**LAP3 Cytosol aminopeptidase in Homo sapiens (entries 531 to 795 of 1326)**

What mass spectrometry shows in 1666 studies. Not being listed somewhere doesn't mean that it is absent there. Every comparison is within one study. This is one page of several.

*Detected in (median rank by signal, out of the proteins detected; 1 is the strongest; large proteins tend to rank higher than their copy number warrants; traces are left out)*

fibroblastic foci | #420 of 2000 (2 studies, 340 to 510)
A375 cells | #710 of 5600 (16 studies, middle half 520 to 820)
Merkel cell carcinoma xenograft tumor (Homo sapiens with Mus musculus) | #980 of 11000 (1 study)
A673 cells | #730 of 5900 (2 studies, 580 to 890)
ACHN cells | #560 of 3400 (1 study)
heart left ventricle | #530 of 3100 (5 studies, 290 to 1100)
U-87 MG cells | #690 of 5200 (4 studies, 280 to 1700)
HD-MB03 cells | #630 of 4300 (2 studies, 440 to 820)
Tig120 fibroblasts | #560 of 3500 (1 study)
NCI-H23 cells | #710 of 5400 (2 studies, 490 to 930)
hippocampus | #620 of 4100 (4 studies, 400 to 1000)
H292 cells | #400 of 1700 (1 study)
urothelial tumoroids | #600 of 3800 (1 study)
induced pluripotent stem cells | #810 of 7000 (20 studies, middle half 610 to 940)
urothelial cells (Homo sapiens with BK polyomavirus) | #840 of 7500 (1 study)
OV231 cells | #820 of 7200 (1 study)
SK-OV-3 cells | #570 of 3400 (6 studies, 240 to 720)
SK-N-SH cells | #560 of 3300 (1 study)
PANC-1 and stellate cell co-culture | #460 of 2200 (1 study)
decidua | #430 of 1900 (1 study)
Hs68 cells | #330 of 1200 (1 study)
oocytes | #430 of 1900 (1 study)
bone marrow stromal cells | #520 of 2800 (2 studies, 470 to 580)
Ewing sarcoma cells | #840 of 7300 (1 study)
SK-N-BE(2)-C cells | #680 of 4700 (1 study)
cortical organoids | #690 of 4900 (4 studies, 560 to 950)
breast milk | #220 of 460 (1 study)
patient-derived glioblastoma cells | #640 of 4100 (1 study)
CD34+ bone marrow cells | #640 of 4100 (1 study)
cerebral cortex | #740 of 5500 (5 studies, 350 to 1200)
trophectoderm-like cells | #940 of 8600 (1 study)
NCI-H1650 cells | #580 of 3300 (1 study)
PC-3 cells | #770 of 5800 (10 studies, middle half 510 to 890)
U2OS cells | #700 of 4800 (20 studies, middle half 470 to 950)
embryonic stem cells | #850 of 7100 (6 studies, 510 to 1500)
pancreas | #510 of 2600 (7 studies, 110 to 560)
SH-SY5Y cells | #850 of 7100 (15 studies, middle half 520 to 1100)
SUIT-2.028 cells | #420 of 1700 (1 study)
CHLA-266 cells | #530 of 2700 (1 study)
gingival crevicular fluid (Homo sapiens with microbial community) | #500 of 2500 (1 study)
MKL-1 cells (Homo sapiens with Merkel cell polyomavirus) | #640 of 3900 (1 study)
lymph node | #460 of 2000 (1 study)
fibroblasts | #770 of 5700 (6 studies, 660 to 1400)
Caki-1 cells | #480 of 2200 (3 studies, 430 to 750)
MOLT-16 cells | #590 of 3400 (1 study)
H441 cells | #890 of 7600 (3 studies, 740 to 1300)
semen | #360 of 1300 (2 studies, 300 to 420)
NCI-H1975 cells | #760 of 5500 (2 studies, 660 to 870)
MFM223 and MDA-MB-231 cells | #860 of 6900 (1 study)
myocardium | #550 of 2800 (1 study)
memory T cells | #770 of 5500 (1 study)
hippocampal graft (Homo sapiens with Mus musculus) | #900 of 7600 (1 study)
germinal vesicle oocytes | #800 of 6000 (1 study)
AC16 cells | #830 of 6500 (2 studies, 740 to 930)
WaGa cells (Homo sapiens with Merkel cell polyomavirus) | #670 of 4200 (1 study)
pancreatic β-like cell spheroids | #500 of 2400 (1 study)
bone marrow stromal stem cells | #630 of 3700 (1 study)
lentoid bodies | #970 of 8700 (1 study)
SUIT-2 cells | #500 of 2300 (2 studies, 480 to 520)
KM12SM cells | #850 of 6700 (1 study)
HFF-1 cells | #720 of 4700 (4 studies, 690 to 780)
SW1710 cells | #530 of 2500 (1 study)
ABC-1 cells | #610 of 3300 (1 study)
Caco-2 cells | #740 of 4900 (6 studies, 280 to 1900)
skin-derived mast cells | #680 of 4100 (1 study)
H460 cells | #730 of 4800 (2 studies, 570 to 900)
CFPAC-1 cells | #500 of 2200 (2 studies, 450 to 540)
urinary bladder | #590 of 3100 (2 studies, 350 to 820)
intermediate monocytes | #680 of 4100 (1 study)
neuroepithelial stem cells | #610 of 3200 (1 study)
jejunal enteroids | #880 of 6700 (1 study)
glomeruli | #430 of 1600 (3 studies, 310 to 490)
N/TERT-1 keratinocytes | #890 of 6900 (1 study)
bronchoalveolar lavage fluid | #460 of 1800 (5 studies, 300 to 740)
OVCAR-8 cells | #840 of 6000 (3 studies, 800 to 990)
BJ fibroblasts | #540 of 2500 (1 study)
RPTEC/TERT1 cells | #620 of 3300 (2 studies, 580 to 670)
anterior lens capsule | #800 of 5500 (1 study)
pluripotent stem cells | #820 of 5600 (1 study)
2102Ep cells | #610 of 3200 (1 study)
thymus | #600 of 3100 (1 study)
neuroblastoma cells | #430 of 1600 (3 studies, 320 to 590)
MelJuSo cells | #780 of 5000 (2 studies, 650 to 900)
HCCLM3 cells | #840 of 5800 (1 study)
low-density neutrophils | #630 of 3200 (1 study)
skin mast cells | #590 of 2900 (1 study)
iPSC-derived endothelial cells | #900 of 6700 (1 study)
WPMY-1 cells | #610 of 3100 (1 study)
VCaP cells | #870 of 6300 (2 studies, 530 to 1200)
HPAC cells | #540 of 2400 (3 studies, 530 to 570)
BE(2)-C cells | #810 of 5400 (2 studies, 740 to 880)
HEK293 cells | #810 of 5400 (53 studies, middle half 610 to 1000)
T-REx-293 cells | #930 of 7100 (2 studies, 840 to 1000)
HSB-2 cells | #640 of 3300 (1 study)
dermis | #530 of 2300 (3 studies, 440 to 560)
stool | #210 of 370 (1 study)
bile duct | #580 of 2800 (2 studies, 530 to 630)
MCF10A cells | #750 of 4500 (10 studies, middle half 640 to 850)
ERα-CALUX cells | #770 of 4700 (1 study)
intestinal organoid monolayers (Homo sapiens with microbial community) | #890 of 6300 (1 study)
breast cell lines | #540 of 2300 (1 study)
mesangial cells | #930 of 6800 (1 study)
NBL-S cells | #700 of 3900 (1 study)
colorectal cancer organoids | #760 of 4600 (4 studies, 270 to 950)
SK-MEL-147 cells | #1000 of 8000 (1 study)
podocytes | #580 of 2700 (2 studies, 500 to 660)
Capan-2 cells | #560 of 2400 (3 studies, 510 to 600)
adipose tissue mast cells | #620 of 3000 (1 study)
outer foreskin | #280 of 600 (1 study)
MDA-MB-231-LM2 cells | #860 of 5600 (1 study)
HEL cells | #850 of 5500 (1 study)
HFE cells | #470 of 1700 (1 study)
NLF cells | #690 of 3600 (1 study)
ARPE-19 cells | #940 of 6600 (2 studies, 870 to 1000)
HFF cells infected with parasites (Toxoplasma gondii with Homo sapiens) | #740 of 4000 (1 study)
ES-2 cells | #810 of 4800 (1 study)
NP/inner annulus fibrosus | #370 of 990 (1 study)
coronary artery endothelial cells | #730 of 3900 (4 studies, 190 to 1100)
trigeminal ganglion | #560 of 2300 (1 study)
iPSC-derived podocytes | #680 of 3400 (1 study)
bronchial epithelial cells | #720 of 3700 (3 studies, 670 to 960)
inner foreskin | #280 of 580 (1 study)
small intestine epithelium | #350 of 890 (1 study)
cardiac organoids | #860 of 5200 (2 studies, 750 to 960)
HaCaT cells (Homo sapiens with Human alphaherpesvirus 1) | #900 of 5800 (1 study)
BxPC-3 cells | #690 of 3300 (3 studies, 570 to 690)
P12-ICHIKAWA cells | #690 of 3300 (1 study)
bone marrow reticulocytes | #500 of 1700 (1 study)
prostate cancer cells | #800 of 4500 (4 studies, 720 to 960)
foreskin fibroblasts | #660 of 3000 (3 studies, 600 to 870)
SNU-475 cells | #380 of 1000 (1 study)
AGS cells | #870 of 5300 (3 studies, 230 to 1300)
Huh-7 Lunet cells | #620 of 2700 (1 study)
BLM cells | #1100 of 7700 (1 study)
Caki-2 cells | #690 of 3300 (1 study)
NUGC cells | #570 of 2200 (1 study)
cerebral thrombus | #280 of 530 (1 study)
pancreatic stellate cells | #620 of 2600 (2 studies, 550 to 700)
SK-MEL-2 cells | #980 of 6600 (1 study)
OMM2.5 cells | #700 of 3400 (1 study)
MO3.13 cells | #520 of 1800 (4 studies, 140 to 880)
Huh7 xenograft tumor (Homo sapiens with Mus musculus) | #810 of 4400 (1 study)
PeTa cells | #740 of 3700 (1 study)
olfactory mucosa | #700 of 3300 (1 study)
colon organoids | #700 of 3300 (3 studies, 560 to 1000)
C-28/I2 cells | #760 of 3800 (1 study)
right ventricle myocardium | #630 of 2600 (1 study)
bone marrow mesenchymal progenitor cells | #720 of 3500 (1 study)
myoblasts (Homo sapiens with Zika virus) | #700 of 3300 (1 study)
A1847 cells | #820 of 4400 (1 study)
A549 cells (Homo sapiens with Severe acute respiratory syndrome coronavirus 2) | #790 of 4100 (4 studies, 390 to 1300)
endometrium | #780 of 4000 (1 study)
limbal epithelial stem cells | #800 of 4100 (1 study)
H1792 cells | #670 of 2900 (1 study)
femoral artery | #750 of 3600 (1 study)
soleus muscle | #850 of 4700 (2 studies, 810 to 900)
neural progenitor cells | #950 of 5700 (5 studies, 540 to 1400)
HFF-1 cells (Homo sapiens with Monkeypox virus) | #690 of 3000 (1 study)
esophageal epithelium | #630 of 2500 (1 study)
prostate tumor xenograft | #490 of 1500 (1 study)
A431 cells | #990 of 6200 (4 studies, 650 to 1900)
Flp-In 293 cells | #1100 of 7700 (1 study)
stem cell-derived cardiomyocyte aggregates | #790 of 4000 (1 study)
neural stem cells | #1200 of 8400 (2 studies, 870 to 1400)
thyroid | #560 of 1900 (3 studies, 400 to 920)
anus | #640 of 2600 (1 study)
left ventricle myocardium | #660 of 2700 (3 studies, 470 to 1000)
hepatic stellate cells | #1000 of 6400 (1 study)
JHOC-5 cells | #1100 of 6900 (2 studies, 660 to 1500)
22Rv1 cells | #910 of 5100 (9 studies, middle half 770 to 1000)
KCNR cells | #1200 of 8700 (1 study)
MRC-5 cells | #760 of 3500 (3 studies, 740 to 1300)
T47D cells | #840 of 4300 (8 studies, middle half 660 to 1000)
SQ20B cells | #730 of 3200 (1 study)
Mast97 cells | #1200 of 8700 (1 study)
A549 cells (Homo sapiens with Human adenovirus C serotype 5) | #970 of 5600 (1 study)
HSC-6 cells | #740 of 3200 (1 study)
IMR-90 cells | #1100 of 7500 (1 study)
Flp-In T-REx 293 cells | #1200 of 8300 (1 study)
KYSE-270 cells | #1200 of 8300 (1 study)
interventricular septum | #970 of 5400 (1 study)
H4 neuroglioma cells | #770 of 3500 (1 study)
H1944 cells | #680 of 2700 (1 study)
mural thrombus | #550 of 1700 (1 study)
bronchial epithelial cells (Homo sapiens with Severe acute respiratory syndrome coronavirus 2) | #960 of 5400 (1 study)
1411H cells | #600 of 2100 (1 study)
lung microvascular endothelial cells | #890 of 4600 (1 study)
JJN-3 cells | #1200 of 8400 (1 study)
duodenum | #480 of 1300 (2 studies, 450 to 510)
SU.86.86 cells | #1200 of 7900 (1 study)
AMO-1 cells | #830 of 3900 (2 studies, 600 to 1100)
abdominal aorta | #320 of 600 (1 study)
granulosa cells | #840 of 4000 (4 studies, 450 to 1400)
MAST109 cells | #1200 of 8700 (1 study)
hTERT RPE-1 cells | #1100 of 7100 (3 studies, 670 to 1400)
NCI-H838 cells | #750 of 3100 (1 study)
induced hepatocytes | #1000 of 5900 (1 study)
hematopoietic stem cells | #790 of 3500 (1 study)
paraganglioma | #790 of 3500 (1 study)
pheochromocytoma cells | #810 of 3600 (1 study)
iPS cells | #780 of 3400 (5 studies, 630 to 970)
hESC-derived organoids | #1100 of 7200 (1 study)
mammary xenograft tumor (Homo sapiens with Mus musculus) | #1200 of 8100 (1 study)
breast lobules | #410 of 900 (1 study)
heart | #710 of 2800 (5 studies, 380 to 950)
UM-UC-3 cells | #880 of 4100 (2 studies, 580 to 1200)
brain organoids (Homo sapiens with Oropouche virus) | #990 of 5200 (1 study)
2-cell embryo | #1100 of 6100 (1 study)
HGEK-16 gingival keratinocytes (Homo sapiens with Aggregatibacter aphrophilus with Aggregatibacter actinomycetemcomitans) | #790 of 3300 (1 study)
HK-2 cells | #930 of 4600 (2 studies, 430 to 1400)
myoblasts | #710 of 2700 (2 studies, 680 to 740)
epidermal keratinocytes | #750 of 2900 (3 studies, 750 to 820)
skeletal muscle | #640 of 2100 (17 studies, middle half 510 to 960)
midbrain organoids | #910 of 4400 (2 studies, 700 to 1100)
brainstem organoids | #760 of 3000 (1 study)
KM12 cells | #1000 of 5500 (2 studies, 510 to 1600)
kidney organoids | #860 of 3800 (2 studies, 850 to 870)
bronchial epithelial cells (Homo sapiens with Severe acute respiratory syndrome-related coronavirus) | #1000 of 5400 (1 study)
cerebellum | #850 of 3700 (5 studies, 410 to 1600)
type 1 skeletal muscle fibers | #600 of 1900 (1 study)
CD8+ T cells | #680 of 2400 (4 studies, 240 to 820)
intrahepatic cholangiocarcinoma cell lines | #720 of 2700 (1 study)
ChiPS4 cells | #870 of 3900 (1 study)
HGEK-16 gingival keratinocytes (Homo sapiens with Aggregatibacter aphrophilus) | #810 of 3300 (1 study)
MDA-MB-435 cells | #640 of 2000 (1 study)
type 2 skeletal muscle fibers | #620 of 1900 (1 study)
OCI cells | #760 of 2900 (1 study)
bronchoalveolar lavage fluid (Homo sapiens with Severe acute respiratory syndrome coronavirus 2) | #380 of 720 (1 study)
intestine | #700 of 2400 (2 studies, 680 to 710)
keratinocytes | #920 of 4100 (6 studies, 490 to 1500)
HGEK-16 gingival keratinocytes | #800 of 3100 (1 study)
143B cells | #970 of 4500 (1 study)
EBC-1 cells | #1000 of 5000 (2 studies, 600 to 1400)
OE33 cells | #980 of 4600 (2 studies, 480 to 1500)
HBEC3-KT cells | #990 of 4600 (1 study)
HGEK-16 gingival keratinocytes (Homo sapiens with Aggregatibacter actinomycetemcomitans) | #840 of 3300 (1 study)
umbilical cord blood | #680 of 2200 (1 study)
uterine fluid | #720 of 2400 (1 study)
gingiva | #560 of 1400 (1 study)
iPSC-derived midbrain dopaminergic neurons | #1200 of 6800 (2 studies, 920 to 1500)
naive B cells | #860 of 3300 (2 studies, 840 to 870)
regulatory T cells | #830 of 3100 (1 study)
muscle-tendon tissue | #820 of 3000 (1 study)
AsPC-1 cells | #950 of 4000 (3 studies, 770 to 1100)
endometrial stromal cells | #540 of 1300 (1 study)
iPSC-derived cardiomyocyte differentiation culture | #1000 of 4400 (1 study)
lung airway cells | #580 of 1500 (1 study)
UMRC-2 cells | #740 of 2400 (1 study)
QH cells | #910 of 3500 (1 study)
RPE1 cells | #950 of 3800 (4 studies, 680 to 1200)
fibroblasts (Homo sapiens with Human betaherpesvirus 5) | #1300 of 6900 (1 study)
induced neurons | #1200 of 5900 (5 studies, 920 to 1900)
neural stem cell spheroids | #800 of 2600 (1 study)
LN-18 cells | #740 of 2300 (1 study)
iPSC-derived neurons | #1300 of 6800 (6 studies, 910 to 2100)
appendix | #700 of 2000 (1 study)
ileal surface epithelium | #510 of 1100 (1 study)
esophagus | #820 of 2800 (6 studies, 310 to 1100)
epithelial cells | #840 of 2900 (1 study)
A431/CCKBR cells | #930 of 3500 (1 study)
EA.hy926 cells | #1400 of 7900 (2 studies, 1100 to 1700)
HT-1080 cells | #1100 of 5000 (5 studies, 660 to 1500)
B cells | #850 of 2900 (3 studies, 230 to 1500)
HaCaT cells | #900 of 3200 (8 studies, middle half 810 to 1000)
SGBS preadipocytes | #810 of 2600 (1 study)